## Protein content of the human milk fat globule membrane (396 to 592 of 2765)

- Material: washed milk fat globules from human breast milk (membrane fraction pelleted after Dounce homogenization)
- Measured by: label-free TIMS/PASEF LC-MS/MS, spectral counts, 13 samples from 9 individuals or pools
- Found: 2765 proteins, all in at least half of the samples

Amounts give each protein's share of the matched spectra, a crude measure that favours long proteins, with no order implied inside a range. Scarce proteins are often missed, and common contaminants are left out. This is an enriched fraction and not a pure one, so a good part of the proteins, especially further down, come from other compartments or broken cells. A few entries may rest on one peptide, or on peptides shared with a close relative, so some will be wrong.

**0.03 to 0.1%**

| Gene | Accession | Protein | Known location |
| --- | --- | --- | --- |
| A1BG | P04217 | Alpha-1B-glycoprotein | secreted |
| ABHD14B | Q96IU4 | Putative protein-lysine deacylase ABHD14B | cytoplasm and nucleus |
| ACAT2 | Q9BWD1 | Acetyl-CoA acetyltransferase, cytosolic | cytoplasm and cytosol |
| ACTR2 | P61160 | Actin-related protein 2 | cytoplasm and cytoskeleton |
| ADPGK | Q9BRR6 | ADP-dependent glucokinase | secreted |
| AGR2 | O95994 | Anterior gradient protein 2 homolog | secreted and endoplasmic reticulum |
| AKR1C1 | Q04828 | Aldo-keto reductase family 1 member C1 | cytoplasm and cytosol |
| ALDH9A1 | P49189 | 4-trimethylaminobutyraldehyde dehydrogenase | cytoplasm and cytosol |
| AP1G1 | O43747 | AP-1 complex subunit gamma-1 | Golgi and cytoplasmic vesicle |
| ARCN1 | P48444 | Coatomer subunit delta | cytoplasm and Golgi |
| ARHGAP18 | Q8N392 | Rho GTPase-activating protein 18 | cytoplasm |
| ARL1 | P40616 | ADP-ribosylation factor-like protein 1 | Golgi and membrane |
| ARL15 | Q9NXU5 | ADP-ribosylation factor-like protein 15 |  |
| ARL4A | P40617 | ADP-ribosylation factor-like protein 4A | cell membrane and cytoplasm |
| ARL8A | Q96BM9 | ADP-ribosylation factor-like protein 8A | late endosome membrane and lysosome |
| ARPC1B | O15143 | Actin-related protein 2/3 complex subunit 1B | cytoplasm and cytoskeleton |
| ATL1 | Q8WXF7 | Atlastin-1 | endoplasmic reticulum and Golgi |
| ATP6V0A1 | Q93050 | V-type proton ATPase 116 kDa subunit a 1 | cytoplasmic vesicle and clathrin-coated vesicle membrane |
| ATP6V0C | P27449 | V-type proton ATPase 16 kDa proteolipid subunit c | cytoplasmic vesicle and clathrin-coated vesicle membrane |
| ATP6V0D1 | P61421 | V-type proton ATPase subunit d 1 | membrane and lysosome |
| ATP8B1 | O43520 | Phospholipid-transporting ATPase IC | cell membrane and apical cell membrane |
| ATRN | O75882 | Attractin | cell membrane and secreted |
| BCAP31 | P51572 | B-cell receptor-associated protein 31 | endoplasmic reticulum |
| BLVRB | P30043 | Flavin reductase (NADPH) | cytoplasm |
| BTN2A1 | Q7KYR7 | Butyrophilin subfamily 2 member A1 | membrane |
| BTN3A1 | O00481 | Butyrophilin subfamily 3 member A1 | cell membrane |
| CALU | O43852 | Calumenin | endoplasmic reticulum and Golgi |
| CAP1 | Q01518 | Adenylyl cyclase-associated protein 1 | cell membrane |
| CAPZA1 | P52907 | F-actin-capping protein subunit alpha-1 | cytoplasm and cytoskeleton |
| CAPZB | P47756 | F-actin-capping protein subunit beta | cytoplasm and cytoskeleton |
| CCT4 | P50991 | T-complex protein 1 subunit delta | cytoplasm and melanosome |
| CCT8 | P50990 | T-complex protein 1 subunit theta | cytoplasm and cytoskeleton |
| CD59 | P13987 | CD59 glycoprotein | cell membrane and secreted |
| CD81 | P60033 | CD81 antigen | cell membrane and basolateral cell membrane |
| CD9 | P21926 | CD9 antigen | cell membrane and membrane |
| CES3 | Q6UWW8 | Carboxylesterase 3 | endoplasmic reticulum |
| CLIC1 | O00299 | Chloride intracellular channel protein 1 | nucleus and cytoplasm |
| CNPY2 | Q9Y2B0 | Protein canopy homolog 2 | endoplasmic reticulum |
| CSNK1A1 | P48729 | Casein kinase I isoform alpha | cytoplasm and cytoskeleton |
| CYRIA | Q9H0Q0 | CYFIP-related Rac1 interactor A | membrane |
| DARS1 | P14868 | Aspartate--tRNA ligase, cytoplasmic | cytoplasm and cytosol |
| DCTN2 | Q13561 | Dynactin subunit 2 | cytoplasm and cytoskeleton |
| DCXR | Q7Z4W1 | L-xylulose reductase | membrane |
| DDRGK1 | Q96HY6 | DDRGK domain-containing protein 1 | endoplasmic reticulum |
| DHRS7B | Q6IAN0 | Dehydrogenase/reductase SDR family member 7B | endoplasmic reticulum |
| DNM2 | P50570 | Dynamin-2 | cytoplasm and cytoskeleton |
| DPM1 | O60762 | Dolichol-phosphate mannosyltransferase subunit 1 | endoplasmic reticulum |
| DSTN | P60981 | Destrin |  |
| EEF1D | P29692 | Elongation factor 1-delta | nucleus |
| EIF2S1 | P05198 | Eukaryotic translation initiation factor 2 subunit 1 | cytoplasm and stress granule |
| EIF2S3 | P41091 | Eukaryotic translation initiation factor 2 subunit 3 | cytoplasm and cytosol |
| EIF3B | P55884 | Eukaryotic translation initiation factor 3 subunit B | cytoplasm and stress granule |
| EIF3D | O15371 | Eukaryotic translation initiation factor 3 subunit D | cytoplasm |
| EIF3E | P60228 | Eukaryotic translation initiation factor 3 subunit E | cytoplasm and nucleus |
| EIF3H | O15372 | Eukaryotic translation initiation factor 3 subunit H | cytoplasm |
| EIF3I | Q13347 | Eukaryotic translation initiation factor 3 subunit I | cytoplasm |
| EIF3L | Q9Y262 | Eukaryotic translation initiation factor 3 subunit L | cytoplasm |
| EIF4G1 | Q04637 | Eukaryotic translation initiation factor 4 gamma 1 | cytoplasm and nucleus |
| ELMOD2 | Q8IZ81 | ELMO domain-containing protein 2 |  |
| ENG | P17813 | Endoglin | cell membrane |
| EPHX2 | P34913 | Bifunctional epoxide hydrolase 2 | cytoplasm and peroxisome |
| FAF2 | Q96CS3 | FAS-associated factor 2 | cytoplasm and lipid droplet |
| FAM114A2 | Q9NRY5 | Protein FAM114A2 |  |
| FBP1 | P09467 | Fructose-1,6-bisphosphatase 1 |  |
| FERMT2 | Q96AC1 | Fermitin family homolog 2 | cytoplasm and cell cortex |
| FGA | P02671 | Fibrinogen alpha chain | secreted |
| FKBP2 | P26885 | Peptidyl-prolyl cis-trans isomerase FKBP2 | endoplasmic reticulum |
| G6PD | P11413 | Glucose-6-phosphate 1-dehydrogenase | cytoplasm and cytosol |
| GLG1 | Q92896 | Golgi apparatus protein 1 | Golgi and cytoplasm |
| GPAT3 | Q53EU6 | Glycerol-3-phosphate acyltransferase 3 | endoplasmic reticulum |
| HACD3 | Q9P035 | Very-long-chain (3R)-3-hydroxyacyl-CoA dehydratase 3 | endoplasmic reticulum |
| HADHA | P40939 | Trifunctional enzyme subunit alpha, mitochondrial | mitochondrion |
| HIBADH | P31937 | 3-hydroxyisobutyrate dehydrogenase, mitochondrial | mitochondrion |
| HIBCH | Q6NVY1 | 3-hydroxyisobutyryl-CoA hydrolase, mitochondrial | mitochondrion |
| HINT3 | Q9NQE9 | Adenosine 5'-monophosphoramidase HINT3 | cytoplasm and nucleus |
| HMOX2 | P30519 | Heme oxygenase 2 | microsome membrane and endoplasmic reticulum |
| IARS1 | P41252 | Isoleucine--tRNA ligase, cytoplasmic | cytoplasm and cytosol |
| IDH2 | P48735 | Isocitrate dehydrogenase [NADP], mitochondrial | mitochondrion |
| ILVBL | A1L0T0 | 2-hydroxyacyl-CoA lyase 2 | endoplasmic reticulum |
| KPNB1 | Q14974 | Importin subunit beta-1 | cytoplasm and nucleus |
| KRT19 | P08727 | Keratin, type I cytoskeletal 19 |  |
| KRT8 | P05787 | Keratin, type II cytoskeletal 8 | cytoplasm and nucleus |
| KTN1 | Q86UP2 | Kinectin | endoplasmic reticulum |
| LANCL1 | O43813 | Glutathione S-transferase LANCL1 | cytoplasm and cell membrane |
| LAP3 | P28838 | Cytosol aminopeptidase | cytoplasm |
| LDAH | Q9H6V9 | Lipid droplet-associated hydrolase | lipid droplet and endoplasmic reticulum |
| LDHB | P07195 | L-lactate dehydrogenase B chain | cytoplasm and mitochondrion |
| LMF2 | Q9BU23 | Lipase maturation factor 2 | endoplasmic reticulum |
| LRPAP1 | P30533 | Alpha-2-macroglobulin receptor-associated protein | rough endoplasmic reticulum lumen and endoplasmic reticulum |
| LRRC26 | Q2I0M4 | Leucine-rich repeat-containing protein 26 | cell membrane and cytoplasm |
| LYZ | P61626 | Lysozyme C | secreted |
| MEAK7 | Q6P9B6 | MTOR-associated protein MEAK7 | membrane and cytoplasm |
| MSRA | Q9UJ68 | Mitochondrial peptide methionine sulfoxide reductase | mitochondrion and cytoplasm |
| MTM1 | Q13496 | Myotubularin | cytoplasm and cell membrane |
| MYL12B | O14950 | Myosin regulatory light chain 12B |  |
| MYL6 | P60660 | Myosin light polypeptide 6 |  |
| NAGK | Q9UJ70 | N-acetyl-D-glucosamine kinase |  |
| NBAS | A2RRP1 | NBAS subunit of NRZ tethering complex | cytoplasm and endoplasmic reticulum |
| NHERF1 | O14745 | Na(+)/H(+) exchange regulatory cofactor NHE-RF1 | cytoplasm and apical cell membrane |
| NIBAN2 | Q96TA1 | Protein Niban 2 | cytoplasm and cytosol |
| NME2 | P22392 | Nucleoside diphosphate kinase B | cytoplasm and cell projection |
| NPTN | Q9Y639 | Neuroplastin | cell membrane and postsynaptic density |
| OCLN | Q16625 | Occludin | cell membrane and cell junction |
| OGFRL1 | Q5TC84 | Opioid growth factor receptor-like protein 1 |  |
| OSBPL1A | Q9BXW6 | Oxysterol-binding protein-related protein 1 | late endosome |
| PAFAH2 | Q99487 | Platelet-activating factor acetylhydrolase 2, cytoplasmic | cytoplasm and membrane |
| PALS1 | Q8N3R9 | Protein PALS1 | Golgi and cell membrane |
| PHGDH | O43175 | D-3-phosphoglycerate dehydrogenase |  |
| PIP4K2C | Q8TBX8 | Phosphatidylinositol 5-phosphate 4-kinase type-2 gamma | endoplasmic reticulum and cytoplasm |
| PITPNB | P48739 | Phosphatidylinositol transfer protein beta isoform | Golgi and endoplasmic reticulum |
| PNP | P00491 | Purine nucleoside phosphorylase | cytoplasm |
| PNPLA2 | Q96AD5 | Patatin-like phospholipase domain-containing protein 2 | lipid droplet and cell membrane |
| PPP1CB | P62140 | Serine/threonine-protein phosphatase PP1-beta catalytic subunit | cytoplasm and nucleus |
| PPP2R1A | P30153 | Serine/threonine-protein phosphatase 2A 65 kDa regulatory subunit A alpha isoform | cytoplasm and nucleus |
| PRDX1 | Q06830 | Peroxiredoxin-1 | cytoplasm and melanosome |
| PRDX2 | P32119 | Peroxiredoxin-2 | cytoplasm |
| PRDX5 | P30044 | Peroxiredoxin-5, mitochondrial | mitochondrion and cytoplasm |
| PREB | Q9HCU5 | Guanine nucleotide-exchange factor SEC12 | endoplasmic reticulum and nucleus |
| PRKAG1 | P54619 | 5'-AMP-activated protein kinase subunit gamma-1 |  |
| PRKAR1A | P10644 | cAMP-dependent protein kinase type I-alpha regulatory subunit | cell membrane |
| PRKCD | Q05655 | Protein kinase C delta type | cytoplasm and perinuclear region |
| PRKRA | O75569 | Interferon-inducible double-stranded RNA-dependent protein kinase activator A | cytoplasm and perinuclear region |
| PSAP | P07602 | Prosaposin | lysosome and secreted |
| PSMC1 | P62191 | 26S proteasome regulatory subunit 4 | cytoplasm and nucleus |
| PSMC3 | P17980 | 26S proteasome regulatory subunit 6A | cytoplasm and nucleus |
| PSMC4 | P43686 | 26S proteasome regulatory subunit 6B | cytoplasm and nucleus |
| PSMD13 | Q9UNM6 | 26S proteasome non-ATPase regulatory subunit 13 |  |
| PSMD14 | O00487 | 26S proteasome non-ATPase regulatory subunit 14 |  |
| PSMD5 | Q16401 | 26S proteasome non-ATPase regulatory subunit 5 |  |
| PTPRJ | Q12913 | Receptor-type tyrosine-protein phosphatase eta | cell membrane and cell projection |
| PYGB | P11216 | Glycogen phosphorylase, brain form |  |
| RAB13 | P51153 | Ras-related protein Rab-13 | cell membrane and cytoplasmic vesicle membrane |
| RAB22A | Q9UL26 | Ras-related protein Rab-22A | endosome membrane and cell membrane |
| RAB3D | O95716 | Ras-related protein Rab-3D | cell membrane |
| RAB3GAP1 | Q15042 | Rab3 GTPase-activating protein catalytic subunit | cytoplasm and endoplasmic reticulum |
| RAB3GAP2 | Q9H2M9 | Rab3 GTPase-activating protein non-catalytic subunit | cytoplasm and endoplasmic reticulum |
| RAC1 | P63000 | Ras-related C3 botulinum toxin substrate 1 | cell membrane and melanosome |
| RARS1 | P54136 | Arginine--tRNA ligase, cytoplasmic | cytoplasm and cytosol |
| RASAL1 | O95294 | RasGAP-activating-like protein 1 |  |
| RCN1 | Q15293 | Reticulocalbin-1 | endoplasmic reticulum |
| RHOG | P84095 | Rho-related GTP-binding protein RhoG | cell membrane |
| RNH1 | P13489 | Ribonuclease inhibitor | cytoplasm and nucleus |
| RNPEP | Q9H4A4 | Aminopeptidase B | secreted |
| RP2 | O75695 | Protein XRP2 | cell membrane and cell projection |
| RPL10 | P27635 | Large ribosomal subunit protein uL16 | cytoplasm |
| RPL12 | P30050 | Large ribosomal subunit protein uL11 | cytoplasm |
| RPL4 | P36578 | Large ribosomal subunit protein uL4 | cytoplasm |
| RPL5 | P46777 | Large ribosomal subunit protein uL18 | cytoplasm and nucleus |
| RPL6 | Q02878 | Large ribosomal subunit protein eL6 | cytoplasm and cytosol |
| RPS12 | P25398 | Small ribosomal subunit protein eS12 | cytoplasm and nucleus |
| RPS13 | P62277 | Small ribosomal subunit protein uS15 | cytoplasm and nucleus |
| RPS15A | P62244 | Small ribosomal subunit protein uS8 | cytoplasm and nucleus |
| RPS2 | P15880 | Small ribosomal subunit protein uS5 | cytoplasm and nucleus |
| RPS4X | P62701 | Small ribosomal subunit protein eS4, X isoform | cytoplasm and nucleus |
| RPS5 | P46782 | Small ribosomal subunit protein uS7 | cytoplasm and nucleus |
| RTCB | Q9Y3I0 | RNA-splicing ligase RtcB homolog | nucleus and cytoplasm |
| S100A1 | P23297 | Protein S100-A1 | cytoplasm and sarcoplasmic reticulum |
| SEC11C | Q9BY50 | Signal peptidase complex catalytic subunit SEC11C | endoplasmic reticulum |
| SEC23B | Q15437 | Protein transport protein Sec23B | cytoplasmic vesicle and copii-coated vesicle membrane |
| SEL1L | Q9UBV2 | Protein sel-1 homolog 1 | endoplasmic reticulum |
| SELENOF | O60613 | Selenoprotein F | endoplasmic reticulum |
| SERINC2 | Q96SA4 | Serine incorporator 2 | cell membrane |
| SKIC8 | Q9GZS3 | Superkiller complex protein 8 | nucleus and cytoplasm |
| SLC13A2 | Q13183 | Solute carrier family 13 member 2 | apical cell membrane |
| SLC25A5 | P05141 | ADP/ATP translocase 2 | mitochondrion and membrane |
| SLC39A8 | Q9C0K1 | Metal cation symporter ZIP8 | cell membrane and lysosome |
| SRPRA | P08240 | Signal recognition particle receptor subunit alpha | endoplasmic reticulum |
| SRPRB | Q9Y5M8 | Signal recognition particle receptor subunit beta | endoplasmic reticulum |
| STAT5A | P42229 | Signal transducer and activator of transcription 5A | cytoplasm and nucleus |
| STK24 | Q9Y6E0 | Serine/threonine-protein kinase 24 | cytoplasm and nucleus |
| STT3A | P46977 | Dolichyl-diphosphooligosaccharide--protein glycosyltransferase subunit STT3A | endoplasmic reticulum |
| SUMF2 | Q8NBJ7 | Inactive C-alpha-formylglycine-generating enzyme 2 | endoplasmic reticulum |
| TBC1D24 | Q9ULP9 | TBC1 domain family member 24 | cell membrane and cytoplasm |
| TBL2 | Q9Y4P3 | Transducin beta-like protein 2 |  |
| THEM6 | Q8WUY1 | Protein THEM6 | secreted |
| TLR4 | O00206 | Toll-like receptor 4 | cell membrane and early endosome |
| TMC5 | Q6UXY8 | Transmembrane channel-like protein 5 | membrane |
| TMED2 | Q15363 | Transmembrane emp24 domain-containing protein 2 | cytoplasmic vesicle membrane and cytoplasmic vesicle |
| TMED3 | Q9Y3Q3 | Transmembrane emp24 domain-containing protein 3 | endoplasmic reticulum and Golgi |
| TMEM263 | Q8WUH6 | Transmembrane protein 263 | membrane |
| TMEM30A | Q9NV96 | Cell cycle control protein 50A | membrane and cell membrane |
| TMX1 | Q9H3N1 | Thioredoxin-related transmembrane protein 1 | endoplasmic reticulum and mitochondrion |
| TNC | P24821 | Tenascin | secreted and extracellular space |
| TOM1 | O60784 | Target of Myb1 membrane trafficking protein | cytoplasm and endosome membrane |
| TRIM25 | Q14258 | E3 ubiquitin/ISG15 ligase TRIM25 | cytoplasm and stress granule |
| TTC7B | Q86TV6 | Tetratricopeptide repeat protein 7B | cytoplasm and cytosol |
| UBR4 | Q5T4S7 | E3 ubiquitin-protein ligase UBR4 | cytoplasm and cytoskeleton |
| UBXN6 | Q9BZV1 | UBX domain-containing protein 6 | cytoplasm and cytosol |
| UFSP2 | Q9NUQ7 | Ufm1-specific protease 2 | endoplasmic reticulum and cytoplasm |
| UPF1 | Q92900 | Regulator of nonsense transcripts 1 | cytoplasm and p-body |
| VDAC1 | P21796 | Non-selective voltage-gated ion channel VDAC1 | mitochondrion and cell membrane |
| VPS13C | Q709C8 | Intermembrane lipid transfer protein VPS13C | mitochondrion and lipid droplet |
| WARS1 | P23381 | Tryptophan--tRNA ligase, cytoplasmic | cytoplasm |
| YWHAB | P31946 | 14-3-3 protein beta/alpha | cytoplasm and melanosome |
| YWHAG | P61981 | 14-3-3 protein gamma | cytoplasm and cytosol |
| YWHAQ | P27348 | 14-3-3 protein theta | cytoplasm |
| ZMPSTE24 | O75844 | CAAX prenyl protease 1 homolog | endoplasmic reticulum and nucleus |